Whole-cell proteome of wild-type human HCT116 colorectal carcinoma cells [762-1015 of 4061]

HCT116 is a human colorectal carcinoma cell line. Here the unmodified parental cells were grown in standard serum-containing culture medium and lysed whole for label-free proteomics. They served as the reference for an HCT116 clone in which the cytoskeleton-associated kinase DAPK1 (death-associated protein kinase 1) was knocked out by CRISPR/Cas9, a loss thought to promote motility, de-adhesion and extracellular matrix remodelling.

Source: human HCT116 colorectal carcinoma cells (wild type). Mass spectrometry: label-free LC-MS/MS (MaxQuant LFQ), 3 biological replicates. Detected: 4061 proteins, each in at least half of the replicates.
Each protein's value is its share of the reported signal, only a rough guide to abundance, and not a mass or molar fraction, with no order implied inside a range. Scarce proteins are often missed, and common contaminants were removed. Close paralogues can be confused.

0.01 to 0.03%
Symbol	Protein
AAAS	Aladin
ABCD3	ATP-binding cassette sub-family D member 3
ACO2	Aconitate hydratase, mitochondrial
ACTL6A	Actin-like protein 6A
ACTR1A	Alpha-centractin
AGK	Acylglycerol kinase, mitochondrial
AHCY	Adenosylhomocysteinase
ALDH2	Aldehyde dehydrogenase, mitochondrial
ANP32B	Acidic leucine-rich nuclear phosphoprotein 32 family member B
ANXA6	Annexin A6
AP1G1	AP-1 complex subunit gamma-1
AP2A1	AP-2 complex subunit alpha-1
AP2M1	AP-2 complex subunit mu
ARHGAP1	Rho GTPase-activating protein 1
ARL6IP5	PRA1 family protein 3
ASAH1	Acid ceramidase
ASCC3	Activating signal cointegrator 1 complex subunit 3
ASPH	Aspartyl/asparaginyl beta-hydroxylase
ASS1	Argininosuccinate synthase
ATP5PF	ATP synthase peripheral stalk subunit F6, mitochondrial
ATP6V1B2	V-type proton ATPase subunit B, brain isoform
BAIAP2	BAR/IMD domain-containing adapter protein 2
BPTF	Nucleosome-remodeling factor subunit BPTF
BTF3L4	Transcription factor BTF3 homolog 4
CAPZA1	F-actin-capping protein subunit alpha-1
CARHSP1	Calcium-regulated heat-stable protein 1
CARM1	Histone-arginine methyltransferase CARM1
CDH3	Cadherin-3
CHORDC1	Cysteine and histidine-rich domain-containing protein 1
CHRAC1	Chromatin accessibility complex protein 1
CIAPIN1	Anamorsin
CNBP	CCHC-type zinc finger nucleic acid binding protein
CNP	2',3'-cyclic-nucleotide 3'-phosphodiesterase
COMT	Catechol O-methyltransferase
COPB1	Coatomer subunit beta
COPB2	Coatomer subunit beta'
COPS3	COP9 signalosome complex subunit 3
COPZ1	Coatomer subunit zeta-1
COQ6	Ubiquinone biosynthesis monooxygenase COQ6, mitochondrial
CORO1B	Coronin-1B
CPSF2	Cleavage and polyadenylation specificity factor subunit 2
CPSF6	Cleavage and polyadenylation specificity factor subunit 6
CSTB	Cystatin-B
CUL4B	Cullin-4B
CUSTOS	Protein CUSTOS
CXADR	Coxsackievirus and adenovirus receptor
DAZAP1	DAZ-associated protein 1
DBN1	Drebrin
DCXR	L-xylulose reductase
DDT/DDTL	D-dopachrome decarboxylase
DDX24	ATP-dependent RNA helicase DDX24
DDX42	ATP-dependent RNA helicase DDX42
DHX30	ATP-dependent RNA helicase DHX30
DNAJA1	DnaJ homolog subfamily A member 1
DNAJC11	DnaJ homolog subfamily C member 11
DNPH1	5-hydroxymethyl-dUMP N-hydrolase
DPYSL2	Dihydropyrimidinase-related protein 2
DYNLL2	Dynein light chain 2, cytoplasmic
ECH1	Delta(3,5)-Delta(2,4)-dienoyl-CoA isomerase, mitochondrial
EIF2S1	Eukaryotic translation initiation factor 2 subunit 1
EIF3F	Eukaryotic translation initiation factor 3 subunit F
EIF3G	Eukaryotic translation initiation factor 3 subunit G
EIF3I	Eukaryotic translation initiation factor 3 subunit I
EIF3M	Eukaryotic translation initiation factor 3 subunit M
EIF4E	Eukaryotic translation initiation factor 4E
EIF4G1	Eukaryotic translation initiation factor 4 gamma 1
EIF5B	Eukaryotic translation initiation factor 5B
ELAVL1	ELAV-like protein 1
EPHA2	Ephrin type-A receptor 2
EPHX1	Epoxide hydrolase 1
ERO1A	ERO1-like protein alpha
ERP44	Endoplasmic reticulum resident protein 44
ESRP1	Epithelial splicing regulatory protein 1
FAHD1	Oxaloacetate tautomerase FAHD1, mitochondrial
FIP1L1	Pre-mRNA 3'-end-processing factor FIP1
FLNC	Filamin-C
G3BP2	Ras GTPase-activating protein-binding protein 2
GAA	Lysosomal alpha-glucosidase
GID8	Glucose-induced degradation protein 8 homolog
GMPS	GMP synthase [glutamine-hydrolyzing]
GNG12	Guanine nucleotide-binding protein G(I)/G(S)/G(O) subunit gamma-12
GNL3	Guanine nucleotide-binding protein-like 3
GRB2	Growth factor receptor-bound protein 2
GSTO1	Glutathione S-transferase omega-1
GTPBP4	GTP-binding protein 4
H3-7	Histone H3-7
HAT1	Histone acetyltransferase type B catalytic subunit
HCFC1	Host cell factor 1
HDGF	Hepatoma-derived growth factor
HDHD5	Haloacid dehalogenase-like hydrolase domain-containing 5
HMOX2	Heme oxygenase 2
HNRNPH2	Heterogeneous nuclear ribonucleoprotein H2
HPRT1	Hypoxanthine-guanine phosphoribosyltransferase
HUWE1	E3 ubiquitin-protein ligase HUWE1
IDH3B	Isocitrate dehydrogenase [NAD] subunit beta, mitochondrial
IGF2BP3	Insulin-like growth factor 2 mRNA-binding protein 3
INTS9	Integrator complex subunit 9
ISOC1	Isochorismatase domain-containing protein 1
ISOC2	Isochorismatase domain-containing protein 2
ITPRID2	Protein ITPRID2
IVD	Isovaleryl-CoA dehydrogenase, mitochondrial
KARS1	Lysine--tRNA ligase
KAT7	Histone acetyltransferase KAT7
KIAA2013	Uncharacterized protein KIAA2013
KPNA4	Importin subunit alpha-3
LAP3	Cytosol aminopeptidase
LSM3	U6 snRNA-associated Sm-like protein LSm3
LTA4H	Leukotriene A-4 hydrolase
MACF1	Microtubule-actin cross-linking factor 1, isoforms 1/2/3/4/5
MANF	Mesencephalic astrocyte-derived neurotrophic factor
MAOB	Amine oxidase [flavin-containing] B
MAPK1	Mitogen-activated protein kinase 1
MAPRE1	Microtubule-associated protein RP/EB family member 1
MCM2	DNA replication licensing factor MCM2
MCM3	DNA replication licensing factor MCM3
MCM6	DNA replication licensing factor MCM6
MCTS1	Malignant T-cell-amplified sequence 1
ME1	NADP-dependent malic enzyme
ME2	NAD-dependent malic enzyme, mitochondrial
MICOS13	MICOS complex subunit MIC13
MRPL1	Large ribosomal subunit protein uL1m
MRPL28	Large ribosomal subunit protein bL28m
MRPL41	Large ribosomal subunit protein mL41
MRPS27	Small ribosomal subunit protein mS27
MRPS31	Small ribosomal subunit protein mS31
MRRF	Ribosome-recycling factor, mitochondrial
MTPN	Myotrophin
MYL12A/MYL12B/MYL9	Myosin regulatory light chain 12A
NAMPT	Nicotinamide phosphoribosyltransferase
NCKAP1	Nck-associated protein 1
NDUFA13	NADH dehydrogenase [ubiquinone] 1 alpha subcomplex subunit 13
NDUFA5	NADH dehydrogenase [ubiquinone] 1 alpha subcomplex subunit 5
NDUFA9	NADH dehydrogenase [ubiquinone] 1 alpha subcomplex subunit 9, mitochondrial
NDUFS4	NADH dehydrogenase [ubiquinone] iron-sulfur protein 4, mitochondrial
NIBAN2	Protein Niban 2
NIFK	MKI67 FHA domain-interacting nucleolar phosphoprotein
NIPSNAP2	Protein NipSnap homolog 2
NPC2	NPC intracellular cholesterol transporter 2
NT5C	5'(3')-deoxyribonucleotidase, cytosolic type
NUBP2	Cytosolic Fe-S cluster assembly factor NUBP2
NUCB1	Nucleobindin-1
NUP133	Nuclear pore complex protein Nup133
NUP210	Nuclear pore membrane glycoprotein 210
OGDH	2-oxoglutarate dehydrogenase complex component E1
PABPN1	Polyadenylate-binding protein 2
PCMT1	Protein-L-isoaspartate(D-aspartate) O-methyltransferase
PDCD11	Protein RRP5 homolog
PDHB	Pyruvate dehydrogenase E1 component subunit beta, mitochondrial
PDLIM1	PDZ and LIM domain protein 1
PDPR	Pyruvate dehydrogenase phosphatase regulatory subunit, mitochondrial
PDS5A	Sister chromatid cohesion protein PDS5 homolog A
PFKP	ATP-dependent 6-phosphofructokinase, platelet type
PGM1	Phosphoglucomutase-1
PGM2	Phosphopentomutase
PNN	Pinin
POLDIP2	Polymerase delta-interacting protein 2
POLR2C	DNA-directed RNA polymerase II subunit RPB3
PPP1CC	Serine/threonine-protein phosphatase PP1-gamma catalytic subunit
PPP1R14B	Protein phosphatase 1 regulatory subunit 14B
PPP1R7	Protein phosphatase 1 regulatory subunit 7
PPP2CA	Serine/threonine-protein phosphatase 2A catalytic subunit alpha isoform
PRDX4	Peroxiredoxin-4
PRKRA	Interferon-inducible double-stranded RNA-dependent protein kinase activator A
PRMT1	Protein arginine N-methyltransferase 1
PRPF40A	Pre-mRNA-processing factor 40 homolog A
PRPS1	Ribose-phosphate pyrophosphokinase 1
PSAT1	Phosphoserine aminotransferase
PSMA1	Proteasome subunit alpha type-1
PSMA4	Proteasome subunit alpha type-4
PSMB4	Proteasome subunit beta type-4
PSMC3	26S proteasome regulatory subunit 6A
PSMD11	26S proteasome non-ATPase regulatory subunit 11
PSMD12	26S proteasome non-ATPase regulatory subunit 12
PSMD13	26S proteasome non-ATPase regulatory subunit 13
PSMD4	26S proteasome non-ATPase regulatory subunit 4
PSMD8	26S proteasome non-ATPase regulatory subunit 8
PTPA	Serine/threonine-protein phosphatase 2A activator
PYCR1	Pyrroline-5-carboxylate reductase 1, mitochondrial
RAB11B	Ras-related protein Rab-11B
RCN2	Reticulocalbin-2
RFC2	Replication factor C subunit 2
RNPS1	RNA-binding protein with serine-rich domain 1
RPL15	Large ribosomal subunit protein eL15
RPL27	Large ribosomal subunit protein eL27
RPL7L1	Ribosomal protein uL30-like
RPS20	Small ribosomal subunit protein uS10
RPS27	Small ribosomal subunit protein eS27
RRBP1	Ribosome-binding protein 1
RRP12	RRP12-like protein
RTRAF	RNA transcription, translation and transport factor protein
RUVBL2	RuvB-like 2
SAFB	Scaffold attachment factor B1
SAR1A	Small COPII coat GTPase SAR1A
SDAD1	Protein SDA1 homolog
SDF2L1	Stromal cell-derived factor 2-like protein 1
SELENOI	Ethanolaminephosphotransferase 1
SEPTIN9	Septin-9
SF3B6	Splicing factor 3B subunit 6
SH3BGRL3	SH3 domain-binding glutamic acid-rich-like protein 3
SH3GL1	Endophilin-A2
SLC1A5	Neutral amino acid transporter B(0)
SLC25A10	Mitochondrial dicarboxylate carrier
SLC38A2	Sodium-coupled neutral amino acid symporter 2
SMARCC1	SWI/SNF complex subunit SMARCC1
SMC1A	Structural maintenance of chromosomes protein 1A
SMS	Spermine synthase
SNRPA	U1 small nuclear ribonucleoprotein A
SON	Protein SON
SORD	Sorbitol dehydrogenase
SPCS2	Signal peptidase complex subunit 2
SPR	Sepiapterin reductase
SPTLC2	Serine palmitoyltransferase 2
SRP54	Signal recognition particle subunit SRP54
SRPRA	Signal recognition particle receptor subunit alpha
SRRM2	Serine/arginine repetitive matrix protein 2
SRSF10	Serine/arginine-rich splicing factor 10
SRSF11	Serine/arginine-rich splicing factor 11
SRSF2	Serine/arginine-rich splicing factor 2
ST13/ST13P4	Hsc70-interacting protein
STAG2	Cohesin subunit SA-2
STRAP	Serine-threonine kinase receptor-associated protein
SUB1	Activated RNA polymerase II transcriptional coactivator p15
SUCLG1	Succinate--CoA ligase [ADP/GDP-forming] subunit alpha, mitochondrial
SUGT1	Protein SGT1 homolog
TALDO1	Transaldolase
TCERG1	Transcription elongation regulator 1
TIAL1	Nucleolysin TIAR
TIMM23/TIMM23B	Mitochondrial import inner membrane translocase subunit Tim23
TMCO1	Calcium load-activated calcium channel
TMED5	Transmembrane emp24 domain-containing protein 5
TMED9	Transmembrane emp24 domain-containing protein 9
TMEM256	Transmembrane protein 256
TMEM43	Transmembrane protein 43
TMX1	Thioredoxin-related transmembrane protein 1
TMX2	Thioredoxin-related transmembrane protein 2
TNPO3	Transportin-3
TOMM5	Mitochondrial import receptor subunit TOM5 homolog
TOMM70	Mitochondrial import receptor subunit TOM70
TRA2B	Transformer-2 protein homolog beta
TTN	Titin
TXNDC12	Thioredoxin domain-containing protein 12
UBA2	SUMO-activating enzyme subunit 2
UBE2K	Ubiquitin-conjugating enzyme E2 K
UBE2O	(E3-independent) E2 ubiquitin-conjugating enzyme
UBQLN1	Ubiquilin-1
UCHL5	Ubiquitin carboxyl-terminal hydrolase isozyme L5
UTP18	U3 small nucleolar RNA-associated protein 18 homolog
VAPB	Vesicle-associated membrane protein-associated protein B/C
VAT1	Synaptic vesicle membrane protein VAT-1 homolog
VDAC3	Non-selective voltage-gated ion channel VDAC3
WDR1	WD repeat-containing protein 1
WDR11	WD repeat-containing protein 11
WDR3	WD repeat-containing protein 3
WDR36	WD repeat-containing protein 36